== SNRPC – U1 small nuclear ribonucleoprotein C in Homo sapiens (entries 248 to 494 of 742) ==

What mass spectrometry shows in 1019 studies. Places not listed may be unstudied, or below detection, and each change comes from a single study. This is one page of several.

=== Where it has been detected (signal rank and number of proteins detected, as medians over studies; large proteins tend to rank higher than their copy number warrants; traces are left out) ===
neural stem cell spheroids; rank 1100 of 2600 (1 study)
bone marrow mesenchymal progenitor cells; rank 1200 of 3500 (1 study)
AML blasts; rank 1600 of 5800 (2 studies, 1400 to 1700)
HCT116 cells; rank 1500 of 5500 (30 studies, middle half 940 to 2200)
thyroid; rank 900 of 1900 (1 study)
RKO cells; rank 1600 of 5900 (7 studies, 270 to 3000)
LN-229 cells; rank 1100 of 2900 (1 study)
RPE1 cells; rank 1400 of 4600 (3 studies, 1200 to 2800)
LGG275 astrocytoma cells; rank 1500 of 5300 (1 study)
Capan-2 cells; rank 1200 of 3600 (2 studies, 1100 to 1400)
QH cells; rank 1200 of 3500 (1 study)
SK-MEL-28 cells; rank 1700 of 7000 (2 studies, 1500 to 2000)
SK-N-BE(2) cells; rank 1700 of 6600 (2 studies)
MKL-1 cells (Homo sapiens with Merkel cell polyomavirus); rank 1300 of 3900 (1 study)
dental pulp stem cells; rank 1400 of 4400 (1 study)
2102Ep cells; rank 1200 of 3200 (1 study)
786-O cells; rank 990 of 2200 (1 study)
WM239A cells; rank 1800 of 7200 (1 study)
293T cells (Homo sapiens with Severe acute respiratory syndrome coronavirus 2); rank 1800 of 7600 (1 study)
HK-2 cells; rank 1400 of 4600 (2 studies, 1400 to 1500)
tonsil; rank 1500 of 5000 (1 study)
MO3.13 cells; rank 1100 of 2400 (2 studies, 530 to 1600)
keratinocytes; rank 1400 of 4100 (4 studies, 1200 to 1700)
A549 cells; rank 1700 of 6300 (23 studies, middle half 1200 to 2800)
skin fibroblasts; rank 1400 of 4500 (6 studies, 840 to 2000)
Kasumi-1 cells; rank 1400 of 4500 (3 studies, 1300 to 1700)
podocytes; rank 1200 of 2900 (1 study)
AsPC-1 cells; rank 1600 of 5300 (2 studies, 1100 to 2000)
MOLT-4 cells; rank 1600 of 5600 (2 studies, 750 to 2500)
epidermis of skin equivalent; rank 1300 of 3700 (1 study)
peripheral blood AML blasts; rank 1600 of 5500 (1 study)
CD8+ T cells; rank 1100 of 2600 (3 studies, 820 to 1500)
cerebral organoids; rank 1600 of 5400 (9 studies, middle half 1100 to 2000)
THP-1 cells (Homo sapiens with Mycobacterium marinum); rank 1200 of 3100 (1 study)
MelJuSo cells; rank 1600 of 5000 (2 studies, 1300 to 1800)
Burkitt lymphoma tumor; rank 1500 of 4900 (1 study)
MM6 cells; rank 1700 of 5900 (1 study)
LNCaP cells; rank 1700 of 6100 (6 studies, 660 to 3300)
RPTEC/TERT1 cells; rank 1300 of 3300 (2 studies, 940 to 1600)
SIG-M5 cells; rank 1700 of 5800 (1 study)
umbilical vein endothelial cells; rank 1600 of 5400 (5 studies, 1100 to 2400)
DKFZ-BT66 cells; rank 1700 of 5700 (1 study)
THP-1 macrophages; rank 1500 of 4800 (10 studies, middle half 1100 to 1800)
pericytes (Homo sapiens with Severe acute respiratory syndrome coronavirus 2); rank 1800 of 6500 (1 study)
coronary artery endothelial cells; rank 1400 of 3900 (4 studies, 1000 to 2000)
diffuse intrinsic pontine glioma cells; rank 1100 of 2600 (1 study)
SNU-C5 cells; rank 2000 of 8000 (1 study)
umbilical cord blood; rank 1100 of 2200 (1 study)
skin organoid epidermis; rank 1900 of 7100 (1 study)
high-grade glioma; rank 1500 of 4600 (1 study)
SUIT-2 cells; rank 1000 of 2100 (1 study)
lung adenocarcinoma cells; rank 1900 of 7100 (2 studies, 1800 to 2000)
embryonic stem cells; rank 1900 of 7200 (5 studies, 980 to 3200)
CFPAC-1 cells; rank 1000 of 2100 (1 study)
monocyte-derived macrophages; rank 1700 of 5700 (5 studies, 1100 to 2200)
U-87 MG cells; rank 2000 of 7400 (3 studies, 1400 to 2100)
CD34+ hematopoietic stem/progenitor cells; rank 1900 of 7000 (1 study)
dermal microvascular endothelial cells; rank 1900 of 6700 (2 studies, 1400 to 2300)
DKFZ-BT40 cells; rank 1700 of 5600 (1 study)
ovarian tumor; rank 2000 of 7300 (3 studies, 1900 to 2400)
SNU-C5 cells (Homo sapiens with Escherichia coli); rank 2200 of 9100 (1 study)
C1R cells; rank 1100 of 2200 (1 study)
293T cells; rank 1700 of 5400 (2 studies, 1500 to 1900)
menstrual blood-derived mesenchymal stem cells; rank 830 of 1300 (1 study)
mesenchymal stem cells; rank 1800 of 6300 (3 studies, 1600 to 2900)
KYSE-270 cells; rank 2100 of 8300 (1 study)
astrocytes; rank 1600 of 4800 (2 studies, 840 to 2400)
iPSC-derived macrophages; rank 1700 of 5300 (3 studies, 1300 to 3100)
SW480 cells; rank 1900 of 6700 (8 studies, middle half 1200 to 2400)
NCI-H660 cells; rank 2300 of 9500 (1 study)
AGS cells; rank 1700 of 5300 (3 studies, 1700 to 2700)
THP-1 macrophages (Homo sapiens with Vaccinia virus); rank 2000 of 7200 (1 study)
RC-K8 cells; rank 2100 of 7800 (1 study)
hTERT RPE-1 cells; rank 2000 of 7100 (3 studies, 1200 to 4800)
embryoid bodies; rank 2000 of 7200 (1 study)
T2 cells; rank 1600 of 4700 (1 study)
SU.86.86 cells; rank 2100 of 7900 (1 study)
MIA PaCa-2 cells; rank 1700 of 5200 (11 studies, middle half 1100 to 2000)
craniopharyngioma; rank 1700 of 5300 (1 study)
H9 embryonic stem cells; rank 1600 of 4600 (1 study)
Hs 766T cells; rank 1100 of 2100 (1 study)
H1792 cells; rank 1300 of 2900 (1 study)
Huh-7 Lunet cells; rank 1200 of 2700 (1 study)
cardiac microtissues; rank 1300 of 2800 (1 study)
H226 cells; rank 1400 of 3100 (1 study)
pancreatic cancer cell lines; rank 1400 of 3500 (1 study)
BxPC-3 cells; rank 1200 of 2400 (1 study)
1411H cells; rank 1100 of 2100 (1 study)
MKN cells; rank 1100 of 2200 (1 study)
synovial fibroblasts; rank 1500 of 4100 (2 studies, 590 to 2500)
SKM-1 cells; rank 1900 of 6000 (1 study)
HFF-1 cells (Homo sapiens with Monkeypox virus); rank 1300 of 3000 (1 study)
lung tumor; rank 1700 of 4700 (3 studies, 1000 to 2800)
monocytes; rank 1400 of 3400 (2 studies, 1100 to 1700)
low-grade serous ovarian carcinoma cell lines; rank 1800 of 5500 (1 study)
NCI-H23 cells; rank 1900 of 6100 (2 studies, 1500 to 2300)
KGN cells; rank 1600 of 4100 (3 studies, 680 to 1900)
MOLM-13 cells; rank 2200 of 7600 (2 studies, 1400 to 2900)
ovary; rank 1500 of 3600 (2 studies, 1400 to 1600)
foreskin fibroblasts; rank 1400 of 3000 (3 studies, 1300 to 3700)
A1847 cells; rank 1600 of 4400 (1 study)
lung; rank 1900 of 5800 (5 studies, 1100 to 3600)
Ewing sarcoma xenograft tumors (Homo sapiens with Mus musculus); rank 1900 of 5600 (1 study)
enteroids; rank 2000 of 6300 (1 study)
skin; rank 1600 of 4100 (2 studies, 1300 to 1900)
SKOV3-IP1 cells; rank 2000 of 6300 (1 study)
pancreatic duct-like organoids; rank 1800 of 5200 (2 studies, 1700 to 1900)
LNCaP AI cells; rank 2100 of 6700 (1 study)
Caco-2 cells (Homo sapiens with Severe acute respiratory syndrome coronavirus 2); rank 1800 of 4900 (3 studies, 950 to 2000)
SK-N-BE(2) cells (Homo sapiens with Human alphaherpesvirus 3); rank 1900 of 5600 (1 study)
JeKo-1 cells; rank 1900 of 5500 (1 study)
LS1034 cells; rank 2300 of 7900 (1 study)
CD3+ T cells; rank 1400 of 3100 (1 study)
internal thoracic artery endothelial cells; rank 1400 of 3000 (1 study)
BJ-5ta cells; rank 2000 of 6400 (1 study)
SUM159PT cells; rank 1900 of 5600 (5 studies, 440 to 3700)
colorectal tumor; rank 2000 of 6100 (3 studies, 1800 to 3000)
HepaRG cells; rank 1200 of 2200 (2 studies, 1100 to 1300)
bone marrow leukemic blasts; rank 1200 of 2200 (1 study)
OV81.2 cells; rank 2200 of 7200 (1 study)
neutrophils; rank 1600 of 3800 (2 studies, 310 to 2900)
CD4+CCR6+ T cells; rank 1900 of 5000 (1 study)
hTERT-BJ-5ta fibroblasts; rank 1300 of 2300 (1 study)
kidney; rank 1400 of 2700 (4 studies, 1000 to 4200)
ARPE-19 cells; rank 2100 of 6600 (2 studies, 1700 to 2600)
1BR3-hTERT cells; rank 2300 of 7400 (1 study)
articular chondrocytes; rank 2300 of 7200 (1 study)
HL-60 cells; rank 2000 of 5700 (3 studies, 900 to 2900)
SF188 cells; rank 1400 of 2800 (1 study)
HT-29 cells; rank 2300 of 7100 (6 studies, 550 to 3800)
cortical neurons; rank 1200 of 2200 (1 study)
aortic smooth muscle cells; rank 1900 of 5300 (1 study)
meibomian gland carcinoma cells; rank 1600 of 3800 (1 study)
naive pluripotent stem cells; rank 1800 of 4300 (1 study)
pericytes; rank 2200 of 6500 (1 study)
Caco-2 cells; rank 1800 of 4400 (6 studies, 610 to 2800)
CD8+ CAR-T cells; rank 2200 of 6400 (1 study)
brain microvascular endothelial cells; rank 1900 of 4900 (3 studies, 1100 to 2000)
glioma stem cells; rank 2300 of 7000 (3 studies, 1800 to 2400)
22Rv1 cells; rank 2000 of 5200 (7 studies, 230 to 3500)
BT-20 cells; rank 2500 of 8100 (1 study)
MDA-MB-436 cells; rank 1100 of 1600 (1 study)
MEG-01 cells; rank 2300 of 7300 (2 studies, 1100 to 3600)
WM-266-4 cells; rank 1400 of 2500 (1 study)
RCC4 cells; rank 2200 of 6300 (1 study)
A549 cells (Homo sapiens with Human adenovirus C serotype 5); rank 2100 of 5600 (1 study)
1321N1 cells; rank 2900 of 11000 (1 study)
VCaP cells; rank 2200 of 6300 (2 studies, 1400 to 3000)
colon organoids; rank 1900 of 4800 (2 studies, 1300 to 2600)
JSQ-3 cells; rank 1600 of 3300 (1 study)
testis; rank 2100 of 5700 (1 study)
Hep3B2.1-7 cells; rank 2300 of 6600 (1 study)
PL45 cells; rank 1400 of 2500 (1 study)
GSC456 glioblastoma stem cells; rank 2400 of 7000 (1 study)
GP2d cells; rank 2200 of 6200 (1 study)
MUTZ-3 cells; rank 1800 of 4200 (1 study)
granulosa cells; rank 1800 of 4000 (4 studies, 1200 to 2000)
regulatory T cells; rank 1600 of 3100 (1 study)
LS180 cells; rank 3000 of 11000 (1 study)
iPSC-derived podocytes; rank 1700 of 3400 (1 study)
colon; rank 2200 of 5800 (2 studies, 1900 to 2400)
dorsolateral prefrontal cortex; rank 1500 of 2800 (1 study)
cerebellum; rank 1800 of 3800 (3 studies, 1200 to 1800)
breast cell lines; rank 1400 of 2300 (1 study)
SQ20B cells; rank 1600 of 3200 (1 study)
paraganglioma; rank 1700 of 3500 (1 study)
iPSC-derived cardiac cells; rank 2400 of 6800 (1 study)
bronchial epithelial cells (Homo sapiens with Severe acute respiratory syndrome-related coronavirus); rank 2100 of 5400 (1 study)
hepatic stellate cells; rank 2300 of 6400 (1 study)
UMRC-2 cells; rank 1400 of 2400 (1 study)
C-28/I2 cells; rank 1800 of 3800 (1 study)
HFFF2 cells (Homo sapiens with Human betaherpesvirus 5); rank 2400 of 6800 (1 study)
valve interstitial cells; rank 2600 of 7600 (1 study)
Mast97 cells; rank 2800 of 8700 (1 study)
iPSC-derived astrocytes (Homo sapiens with JC polyomavirus); rank 2600 of 7600 (1 study)
MCF7 and T47D cells; rank 2500 of 7400 (1 study)
trophoblast stem cells; rank 2100 of 5200 (2 studies, 2100 to 2200)
myotubes; rank 2100 of 4800 (1 study)
bronchial epithelial cells (Homo sapiens with Severe acute respiratory syndrome coronavirus 2); rank 2200 of 5400 (1 study)
hepatocytes; rank 2000 of 4500 (5 studies, 1600 to 2900)
kidney cortex; rank 1700 of 3100 (1 study)
A-498 cells; rank 2200 of 5300 (2 studies, 1200 to 3100)
EGI-1 cells; rank 2300 of 5800 (1 study)
VL-17A cells; rank 2300 of 6100 (1 study)
DU145 cells; rank 2300 of 6200 (2 studies, 1400 to 3200)
pancreatic islets; rank 2200 of 5200 (2 studies, 1500 to 2900)
BT-474 cells; rank 2300 of 6100 (3 studies, 1400 to 3100)
A549 cells (Homo sapiens with Influenza A virus); rank 2500 of 7100 (4 studies, 410 to 3600)
astrocytes (Homo sapiens with Severe acute respiratory syndrome coronavirus 2); rank 2200 of 5600 (1 study)
KCNR cells; rank 2800 of 8700 (1 study)
epidermal keratinocytes; rank 1700 of 3400 (2 studies, 1500 to 2000)
lentoid bodies; rank 2800 of 8700 (1 study)
NCH82 cells; rank 1500 of 2600 (1 study)
breast; rank 2300 of 5900 (1 study)
OECM-1 cells; rank 2500 of 6700 (1 study)
bone marrow mesenchymal stromal cells; rank 2100 of 4800 (2 studies, 1600 to 2600)
stratum corneum; rank 1800 of 3500 (1 study)
U2OS cells; rank 2100 of 5000 (19 studies, middle half 1200 to 2500)
SaOS-2 cells; rank 2200 of 5400 (2 studies, 530 to 3900)
HPAC cells; rank 1900 of 4100 (2 studies, 1100 to 2800)
SiHa cells (Homo sapiens with Human papillomavirus type 16); rank 1900 of 3900 (1 study)
Expi293F cells; rank 1800 of 3400 (1 study)
MAST109 cells; rank 2800 of 8700 (1 study)
esophageal epithelium; rank 1500 of 2500 (1 study)
2-cell embryo; rank 2400 of 6100 (1 study)
SeAx cells; rank 1800 of 3500 (1 study)
HFFF2 cells; rank 2500 of 6700 (1 study)
conventional CD4+ T cells; rank 1700 of 3000 (1 study)
COR-L24 cells; rank 2800 of 8500 (1 study)
bone marrow plasma cells; rank 1900 of 3900 (1 study)
lung microvascular endothelial cells; rank 2100 of 4600 (1 study)
acute myeloid leukemia cells; rank 2000 of 4300 (1 study)
dermal lymphatic endothelial cells; rank 2100 of 4600 (1 study)
Ishikawa cells; rank 2600 of 6800 (1 study)
HFFF-TERT fibroblasts; rank 2600 of 6900 (2 studies, 1300 to 3900)
astrocytes (Homo sapiens with Human immunodeficiency virus 1 with Severe acute respiratory syndrome coronavirus 2); rank 2300 of 5600 (1 study)
cartilage chondrocytes; rank 1700 of 3100 (1 study)
HT-1080 cells; rank 2600 of 6600 (4 studies, 980 to 4200)
peripheral blood mononuclear cells; rank 2400 of 5900 (2 studies, 1400 to 3400)
SW480 and SW620 cells; rank 1900 of 3700 (1 study)
HFFF-TERT fibroblasts (Homo sapiens with human cytomegalovirus); rank 2700 of 7300 (1 study)
osteosarcoma cells; rank 2700 of 7100 (1 study)
dermal fibroblasts; rank 2400 of 5700 (9 studies, middle half 1900 to 3000)
U251 cells; rank 2400 of 5400 (3 studies, 2000 to 2700)
germinal vesicle oocytes; rank 2500 of 6000 (1 study)
giant cell tumor of bone cells; rank 2700 of 7000 (1 study)
exocrine pancreas; rank 2400 of 5800 (2 studies, 2000 to 2900)
SNU-387 cells; rank 2600 of 6300 (2 studies, 2000 to 3200)
cultured cancer cells; rank 2900 of 8300 (1 study)
iPSC-derived neuronal cells; rank 2800 of 7600 (1 study)
skin-derived mast cells; rank 2100 of 4100 (1 study)
olfactory neuroepithelial cells; rank 1800 of 2900 (1 study)
NB1 cells; rank 3000 of 8300 (2 studies, 2000 to 3900)
cardiac fibroblasts; rank 1800 of 3200 (2 studies, 1700 to 2000)
PSN1 cells; rank 3100 of 8900 (1 study)
K029A cells; rank 2700 of 6600 (1 study)
coronary artery smooth muscle cells; rank 2000 of 3600 (2 studies, 1900 to 2000)
SW1463 cells; rank 3000 of 8600 (1 study)
HFFF-TERT fibroblasts (Homo sapiens with Vaccinia virus); rank 2700 of 6900 (2 studies, 1300 to 4200)
glioblastoma stem cells; rank 1900 of 3400 (1 study)
myoblasts; rank 1900 of 3400 (1 study)
parietal cortex; rank 2000 of 3700 (1 study)
bronchial epithelial cells; rank 2300 of 4600 (2 studies, 2200 to 2400)
anterior lens capsule; rank 2500 of 5500 (1 study)
myospheres; rank 1700 of 2500 (1 study)
cervical squamous cell carcinoma cells; rank 2700 of 6300 (1 study)
differentiated neural progenitor cells; rank 2600 of 5900 (1 study)